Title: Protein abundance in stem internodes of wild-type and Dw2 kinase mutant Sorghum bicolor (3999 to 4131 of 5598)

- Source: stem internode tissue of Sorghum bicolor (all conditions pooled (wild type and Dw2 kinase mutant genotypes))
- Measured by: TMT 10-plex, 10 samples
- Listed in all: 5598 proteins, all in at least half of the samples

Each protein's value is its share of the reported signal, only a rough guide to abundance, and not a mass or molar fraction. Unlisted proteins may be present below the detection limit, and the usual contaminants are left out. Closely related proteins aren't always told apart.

- Sobic.003G113800.1 – Arabidopsis shaggy-related kinase 11 Rice CGMC_GSK.1 - CGMC includes CDA, MAPK, GSK3, and CLKC kinases, expressed — 26 ppm
- Sobic.006G065800.2 – Arabidopsis aspartate/glutamate/uridylate kinase family protein Rice amino acid kinase, putative, expressed — 26 ppm
- Sobic.006G168800.1 – Arabidopsis Protein kinase superfamily protein Rice inactive receptor kinase At2g26730 precursor, putative, expressed — 26 ppm
- Sobic.005G168800.2 – Arabidopsis Class I glutamine amidotransferase-like superfamily protein Rice DJ-1 family protein, putative, expressed — 26 ppm
- Sobic.001G460800.1 – Arabidopsis nucleotidyltransferases Rice nucleotidyltransferase, putative, expressed — 26 ppm
- Sobic.004G095600.1 – Arabidopsis NB-ARC domain-containing disease resistance protein Rice NBS-LRR type disease resistance protein, putative, expressed — 26 ppm
- Sobic.005G050400.1 – Arabidopsis syntaxin of plants 61 Rice syntaxin 6, putative, expressed — 26 ppm
- Sobic.006G196300.1 – Arabidopsis UDP-Glycosyltransferase superfamily protein Rice glycosyl transferase, group 1 domain containing protein, expressed — 26 ppm
- Sobic.007G172400.1 – Arabidopsis peroxisome 1 Rice AAA-type ATPase family protein, putative, expressed — 26 ppm
- Sobic.010G229000.1 – Arabidopsis auxin response factor 6 Rice auxin response factor, putative, expressed — 26 ppm
- Sobic.008G090000.1 – Arabidopsis OSBP(oxysterol binding protein)-related protein 1D Rice oxysterol-binding protein, putative, expressed — 26 ppm
- Sobic.006G125700.1 – Arabidopsis Galactose oxidase/kelch repeat superfamily protein Rice kelch repeat protein, putative, expressed — 26 ppm
- Sobic.001G039300.1 — 26 ppm
- Sobic.008G001100.1 – Arabidopsis tonneau 1b (TON1b) Rice FGFR1 oncogene partner, putative, expressed — 26 ppm
- Sobic.007G211600.1 – Arabidopsis nucleolar protein gar2-related Rice expressed protein — 26 ppm
- Sobic.010G208400.1 – Arabidopsis alpha/beta-Hydrolases superfamily protein Rice OsProCP2 - Putative Lysosomal Pro-x Carboxypeptidase homologue, expressed — 26 ppm
- Sobic.003G326800.1 – Arabidopsis 6-phosphogluconate dehydrogenase family protein Rice glycerol-3-phosphate dehydrogenase, putative, expressed — 26 ppm
- Sobic.001G103900.2 – Arabidopsis signal peptide peptidase Rice signal peptide peptidase domain containing protein, expressed — 26 ppm
- Sobic.008G077800.2 – Arabidopsis GDSL-like Lipase/Acylhydrolase superfamily protein Rice GDSL-like lipase/acylhydrolase, putative, expressed — 26 ppm
- Sobic.007G136800.1 – Arabidopsis polypyrimidine tract-binding protein 1 Rice polypyrimidine tract-binding protein, putative, expressed — 26 ppm
- Sobic.009G077600.2 – Arabidopsis alpha-mannosidase 3 Rice glycosyl hydrolase family 47 domain contain protein, expressed — 26 ppm
- Sobic.003G290200.1 – Arabidopsis haloacid dehalogenase-like hydrolase family protein Rice expressed protein — 26 ppm
- Sobic.008G006800.1 – Arabidopsis inflorescence meristem receptor-like kinase 2 Rice inactive receptor kinase At2g26730 precursor, putative, expressed — 26 ppm
- Sobic.004G271900.3 – Arabidopsis LisH/CRA/RING-U-box domains-containing protein Rice RMD5 homolog A, putative, expressed — 26 ppm
- Sobic.002G005000.1 – Arabidopsis Rice expressed protein — 26 ppm
- Sobic.003G253600.1 – Arabidopsis Mitogen activated protein kinase kinase kinase-related Rice protein kinase domain containing protein, expressed — 26 ppm
- Sobic.006G187500.1 – Arabidopsis TatD related DNase Rice deoxyribonuclease tatD, putative, expressed — 26 ppm
- Sobic.004G353500.2 – Arabidopsis 2-oxoglutarate (2OG) and Fe(II)-dependent oxygenase superfamily protein Rice oxidoreductase, putative, expressed — 26 ppm
- Sobic.007G038900.1 – Arabidopsis Rice expressed protein — 26 ppm
- Sobic.003G389200.1 – Arabidopsis sister chromatid cohesion 1 protein 4 Rice Rad21 / Rec8 like protein, putative, expressed — 26 ppm
- Sobic.008G000800.1 – Arabidopsis P-loop containing nucleoside triphosphate hydrolases superfamily protein Rice kinesin motor domain containing protein, putative, expressed — 26 ppm
- Sobic.005G002900.1 – Arabidopsis CAX-interacting protein 2 Rice OsGrx_S16 - glutaredoxin subgroup II, expressed — 26 ppm
- Sobic.010G139600.1 — 26 ppm
- Sobic.003G295400.1 – Arabidopsis MAC/Perforin domain-containing protein Rice MAC/Perforin domain containing protein, putative, expressed — 26 ppm
- Sobic.007G116600.1 – Arabidopsis like SEX4 1 Rice 5-AMP-activated protein kinase beta-1 subunit-related, putative, expressed — 26 ppm
- Sobic.009G029500.6 – Arabidopsis Cation efflux family protein Rice cation efflux family protein, putative, expressed — 25 ppm
- Sobic.006G127600.2 – Arabidopsis SIGNAL PEPTIDE PEPTIDASE-LIKE 3 Rice signal peptide peptidase-like 2B, putative, expressed — 25 ppm
- Sobic.004G174700.1 – Arabidopsis transmembrane nine 1 Rice transmembrane 9 superfamily member, putative, expressed — 25 ppm
- Sobic.002G351400.1 – Arabidopsis osmotin 34 Rice thaumatin, putative, expressed — 25 ppm
- Sobic.001G203600.1 – Arabidopsis Tetratricopeptide repeat (TPR)-like superfamily protein Rice PPR repeat domain containing protein, putative, expressed — 25 ppm
- Sobic.005G172500.1 – Arabidopsis Transducin/WD40 repeat-like superfamily protein Rice WD repeat-containing protein, putative, expressed — 25 ppm
- Sobic.004G252900.1 – Arabidopsis Transcription factor IIA, alpha/beta subunit Rice transcription factor IIA large subunit, putative, expressed — 25 ppm
- Sobic.009G195200.2 – Arabidopsis cleavage stimulating factor 64 Rice ESP1, putative, expressed — 25 ppm
- Sobic.003G181600.1 – Arabidopsis ERD (early-responsive to dehydration stress) family protein Rice early-responsive to dehydration protein-related, putative, expressed — 25 ppm
- Sobic.010G167500.1 – Arabidopsis Protein kinase family protein with leucine-rich repeat domain Rice receptor-like protein kinase 5 precursor, putative, expressed — 25 ppm
- Sobic.004G102000.2 – Arabidopsis Rice expressed protein — 25 ppm
- Sobic.003G233400.2 – Arabidopsis Rice expressed protein — 25 ppm
- Sobic.002G228900.1 – Arabidopsis RNA-binding protein 47C Rice RNA recognition motif containing protein, putative, expressed — 25 ppm
- Sobic.002G117200.3 — 25 ppm
- Sobic.004G283000.1 – Arabidopsis Transducin/WD40 repeat-like superfamily protein Rice nucleic acid binding protein, putative, expressed — 25 ppm
- Sobic.003G291400.2 – Arabidopsis 6-phosphogluconate dehydrogenase family protein Rice dehydrogenase, putative, expressed — 25 ppm
- Sobic.004G040500.1 – Arabidopsis Rice expressed protein — 25 ppm
- Sobic.002G172600.1 – Arabidopsis Amino acid dehydrogenase family protein Rice bifunctional protein folD, putative, expressed — 25 ppm
- Sobic.010G080700.2 – Arabidopsis nuclear RNA polymerase C2 Rice DNA-directed RNA polymerase subunit, putative, expressed — 25 ppm
- Sobic.006G254700.1 – Arabidopsis PHF5-like protein Rice PHF5-like protein domain containing protein, expressed — 25 ppm
- Sobic.006G124300.1 – Arabidopsis Ku70-binding family protein Rice metalloprotease ATP23, putative, expressed — 25 ppm
- Sobic.001G149500.1 – Arabidopsis dehydrin family protein Rice dehydrin, putative, expressed — 25 ppm
- Sobic.004G030800.1 – Arabidopsis Rice expressed protein — 25 ppm
- Sobic.006G193300.1 – Arabidopsis CCAAT-binding factor Rice nucleolar complex protein, putative, expressed — 25 ppm
- Sobic.005G026200.1 – Arabidopsis ARM repeat superfamily protein Rice HEAT repeat family protein, putative, expressed — 25 ppm
- Sobic.009G114400.1 – Arabidopsis Rice expressed protein — 25 ppm
- Sobic.002G066800.1 – Arabidopsis RNAligase Rice RNA ligase isoform 1, putative, expressed — 25 ppm
- Sobic.002G034100.1 – Arabidopsis D-alanine--D-alanine ligase family Rice D-alanine--D-alanine ligase family, putative, expressed — 25 ppm
- Sobic.004G173600.2 – Arabidopsis PDI-like 5-2 Rice OsPDIL5-3 protein disulfide isomerase PDIL5-3, expressed — 25 ppm
- Sobic.001G089800.1 – Arabidopsis ferredoxin hydrogenases Rice nuclear prelamin A recognition factor, putative, expressed — 25 ppm
- Sobic.010G204400.1 – Arabidopsis Phox (PX) domain-containing protein Rice phox domain-containing protein, putative, expressed — 25 ppm
- Sobic.008G074300.2 – Arabidopsis glutathione S-transferase (class zeta) 2 Rice glutathione S-transferase, putative, expressed — 25 ppm
- Sobic.001G305900.1 – Arabidopsis multimeric translocon complex in the outer envelope membrane 132 Rice GTP binding protein, putative, expressed — 25 ppm
- Sobic.007G131900.1 – Arabidopsis Rice expressed protein — 25 ppm
- Sobic.006G267300.1 – Arabidopsis Rice expressed protein — 25 ppm
- Sobic.009G026800.2 – Arabidopsis Concanavalin A-like lectin protein kinase family protein Rice lectin protein kinase family protein, putative, expressed — 25 ppm
- Sobic.009G072400.1 – Arabidopsis multidrug resistance-associated protein 6 Rice ABC transporter, ATP-binding protein, putative, expressed — 25 ppm
- Sobic.009G020100.1 – Arabidopsis nudix hydrolase homolog 9 Rice hydrolase, NUDIX family, domain containing protein, expressed — 25 ppm
- Sobic.001G456800.2 – Arabidopsis Purple acid phosphatases superfamily protein Rice nucleotide pyrophosphatase/phosphodiesterase, putative, expressed — 25 ppm
- Sobic.001G522300.1 – Arabidopsis Leucine-rich repeat protein kinase family protein Rice leucine-rich repeat transmembrane protein kinase, putative, expressed — 25 ppm
- Sobic.001G375000.2 – Arabidopsis ATP-dependent caseinolytic (Clp) protease/crotonase family protein Rice OsClp5 - Putative Clp protease homologue, expressed — 25 ppm
- Sobic.001G408900.1 – Arabidopsis PDI-like 5-1 Rice OsPDIL5-1 protein disulfide isomerase PDIL5-1, expressed — 25 ppm
- Sobic.010G262800.2 – Arabidopsis Transducin/WD40 repeat-like superfamily protein Rice WD domain, G-beta repeat domain containing protein, expressed — 25 ppm
- Sobic.010G098400.1 – Arabidopsis rRNA processing protein-related Rice rRNA-processing protein EBP2, putative, expressed — 25 ppm
- Sobic.008G125000.1 – Arabidopsis delta-adaptin Rice AP-3 complex subunit delta, putative, expressed — 25 ppm
- Sobic.002G380000.1 – Arabidopsis Trm112p-like protein Rice TRM112, putative, expressed — 25 ppm
- Sobic.003G338801.1 – Arabidopsis expansin A1 Rice expansin precursor, putative, expressed — 25 ppm
- Sobic.001G214800.2 – Arabidopsis pre-mRNA-processing protein 40C Rice retrotransposon protein, putative, unclassified, expressed — 25 ppm
- Sobic.001G090800.1 – Arabidopsis Acyl-CoA N-acyltransferase with RING/FYVE/PHD-type zinc finger protein Rice PHD finger family protein, putative, expressed — 25 ppm
- Sobic.003G249900.1 – Arabidopsis glyoxalase II 3 Rice metallo-beta-lactamase family protein, putative, expressed — 25 ppm
- Sobic.003G437500.1 – Arabidopsis syntaxin of plants 61 Rice syntaxin 6, putative, expressed — 25 ppm
- Sobic.003G082600.1 – Arabidopsis calmodulin like 23 Rice OsCML16 - Calmodulin-related calcium sensor protein, expressed — 25 ppm
- Sobic.008G096100.1 – Arabidopsis Protein of unknown function (DUF3754) Rice expressed protein — 25 ppm
- Sobic.004G287100.2 – Arabidopsis Pseudouridine synthase family protein Rice tRNA pseudouridine synthase family protein, putative, expressed — 25 ppm
- Sobic.001G425700.1 – Arabidopsis Leucine-rich repeat protein kinase family protein Rice BRASSINOSTEROID INSENSITIVE 1-associated receptor kinase 1 precursor, putative, expressed — 25 ppm
- Sobic.004G291400.2 – Arabidopsis YbaK/aminoacyl-tRNA synthetase-associated domain Rice rho guanine nucleotide exchange factor, putative, expressed — 25 ppm
- Sobic.007G008300.1 – Arabidopsis Transducin/WD40 repeat-like superfamily protein Rice WD domain, G-beta repeat domain containing protein, expressed — 25 ppm
- Sobic.008G113800.1 – Arabidopsis Rice expressed protein — 25 ppm
- Sobic.003G257900.1 – Arabidopsis Cytochrome b561/ferric reductase transmembrane with DOMON related domain Rice auxin-responsive protein, putative, expressed — 25 ppm
- Sobic.002G313500.1 – Arabidopsis Rice protein kinase PKN/PRK1, effector, putative, expressed — 25 ppm
- Sobic.003G119000.1 – Arabidopsis 5\-3\ exoribonuclease 3 Rice XRN 5\-3\ exonuclease N-terminus domain containing protein, expressed — 25 ppm
- Sobic.010G236400.1 – Arabidopsis Ubiquitin C-terminal hydrolases superfamily protein Rice ubiquitin carboxyl-terminal hydrolase domain containing protein, expressed — 25 ppm
- Sobic.004G047400.2 – Arabidopsis Sugar isomerase (SIS) family protein Rice uncharacterized protein CPn_0526/CP_0226/CPj0526/CpB0547, putative, expressed — 24 ppm
- Sobic.002G295100.1 – Arabidopsis P450 reductase 2 Rice NADPH reductase, putative, expressed — 24 ppm
- Sobic.001G376800.1 – Arabidopsis DEAD-box protein abstrakt, putative Rice DEAD-box ATP-dependent RNA helicase 35A, putative, expressed — 24 ppm
- Sobic.002G422400.1 – Arabidopsis adenylate cyclases Rice adenylate cyclase family protein, expressed — 24 ppm
- Sobic.007G145400.1 – Arabidopsis dentin sialophosphoprotein-related Rice expressed protein — 24 ppm
- Sobic.002G294700.1 – Arabidopsis sequence-specific DNA binding transcription factors Rice transcription factor like protein, putative, expressed — 24 ppm
- Sobic.002G387200.3 – Arabidopsis SC35-like splicing factor 30A Rice RNA recognition motif containing protein, putative, expressed — 24 ppm
- Sobic.001G457900.1 – Arabidopsis Rice expressed protein — 24 ppm
- Sobic.002G354900.1 – Arabidopsis scarecrow-like 5 Rice gibberellin response modulator protein, putative, expressed — 24 ppm
- Sobic.007G088200.2 – Arabidopsis glycerol-3-phosphatase 1 Rice haloacid dehalogenase-like hydrolase domain-containing protein 1A, putative, expressed — 24 ppm
- Sobic.010G214100.1 – Arabidopsis D-3-phosphoglycerate dehydrogenase Rice D-3-phosphoglycerate dehydrogenase, chloroplast precursor, putative, expressed — 24 ppm
- Sobic.003G192000.1 — 24 ppm
- Sobic.005G066900.1 – Arabidopsis DNA binding — 24 ppm
- Sobic.001G017700.2 – Arabidopsis diphthamide synthesis DPH2 family protein Rice diphthamide biosynthesis protein, putative, expressed — 24 ppm
- Sobic.004G343600.2 – Arabidopsis Nucleic acid-binding, OB-fold-like protein Rice 3-5 exoribonuclease CSL4, putative, expressed — 24 ppm
- Sobic.010G034100.1 – Arabidopsis Small GTP-binding protein Rice GTP-binding protein GUF1, putative, expressed — 24 ppm
- Sobic.002G133100.1 – Arabidopsis arogenate dehydratase 6 Rice prephenate dehydratase domain containing protein, expressed — 24 ppm
- Sobic.003G360400.4 – Arabidopsis Cysteine proteinases superfamily protein Rice ulp1 protease family protein, putative, expressed — 24 ppm
- Sobic.009G137200.1 – Arabidopsis Single-stranded nucleic acid binding R3H protein Rice DIP1, putative, expressed — 24 ppm
- Sobic.003G418200.1 – Arabidopsis catalytics Rice spermatogenesis-associated protein 20 precursor, putative, expressed — 24 ppm
- Sobic.007G006900.1 – Arabidopsis sequence-specific DNA binding transcription factors Rice shwachman-Bodian-Diamond syndrome protein, putative, expressed — 24 ppm
- Sobic.004G293100.1 – Arabidopsis Phosphatidic acid phosphatase (PAP2) family protein Rice phosphatase, putative, expressed — 24 ppm
- Sobic.009G175100.1 – Arabidopsis Leucine-rich repeat protein kinase family protein Rice inactive receptor kinase At2g26730 precursor, putative, expressed — 24 ppm
- Sobic.010G249300.1 – Arabidopsis purple acid phosphatase 28 Rice Ser/Thr protein phosphatase family protein, putative, expressed — 24 ppm
- Sobic.002G071100.1 – Arabidopsis mitochondrial 28S ribosomal protein S29-related Rice expressed protein — 24 ppm
- Sobic.008G193300.1 – Arabidopsis sucrose transporter 4 Rice sucrose transporter, putativ, expressed — 24 ppm
- Sobic.009G113100.3 – Arabidopsis RNA-binding (RRM/RBD/RNP motifs) family protein Rice RNA recognition motif containing protein, expressed — 24 ppm
- Sobic.002G029800.1 – Arabidopsis NAD(P)-binding Rossmann-fold superfamily protein Rice UDP-arabinose 4-epimerase 1, putative, expressed — 24 ppm
- Sobic.009G149600.1 – Arabidopsis Rice transmembrane protein 18, putative, expressed — 24 ppm
- Sobic.005G196900.3 – Arabidopsis Protein of unknown function (DUF1423) Rice potyvirus VPg interacting protein, putative, expressed — 24 ppm
- Sobic.006G180000.3 – Arabidopsis syntaxin of plants 81 Rice syntaxin-18, putative, expressed — 24 ppm
- Sobic.006G079100.1 – Arabidopsis cell wall / vacuolar inhibitor of fructosidase 2 Rice invertase/pectin methylesterase inhibitor family protein, putative, expressed — 24 ppm
- Sobic.002G370000.1 – Arabidopsis carboxyesterase 18 Rice gibberellin receptor GID1L2, putative, expressed — 24 ppm
- Sobic.001G122000.3 – Arabidopsis OSBP(oxysterol binding protein)-related protein 1C Rice oxysterol-binding protein, putative, expressed — 24 ppm
- Sobic.006G148100.1 – Arabidopsis Protein of unknown function, DUF647 Rice DUF647 domain containing protein, putative, expressed — 24 ppm
- Sobic.006G239000.1 – Arabidopsis Tetratricopeptide repeat (TPR)-like superfamily protein Rice tetratricopeptide repeat domain containing protein, putative, expressed — 24 ppm